Bos taurus RANGAP1 (Ran GTPase activating protein 1)

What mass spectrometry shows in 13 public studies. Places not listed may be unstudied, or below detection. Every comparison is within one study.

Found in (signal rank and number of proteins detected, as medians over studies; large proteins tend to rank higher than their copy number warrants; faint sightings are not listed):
* MDBK cells (Bos taurus with Caprine alphaherpesvirus 1)  rank 260 of 3100 (1 study)
* MDBK cells  rank 300 of 3100 (1 study)
* myoblasts  rank 1200 of 4800 (1 study)
* granulosa cells  rank 1400 of 4100 (1 study)
* submandibular gland  rank 1200 of 3100 (1 study)
* arcuate nucleus  rank 1500 of 4300 (1 study)
* testis  rank 1500 of 4400 (1 study)
* blastocyst  rank 1200 of 2200 (2 studies, 1000 to 1300)
* rumen epithelium  rank 1500 of 3000 (1 study)
* kidney  rank 2100 of 5200 (1 study)
* cumulus cells  rank 1400 of 2100 (1 study)
* anterior pituitary  rank 1900 of 3800 (1 study)

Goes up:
* pools of 4 in vivo-developed embryos from Holstein donor cows; blastocyst vs 8-12 cell stage: 8.1x (n=4)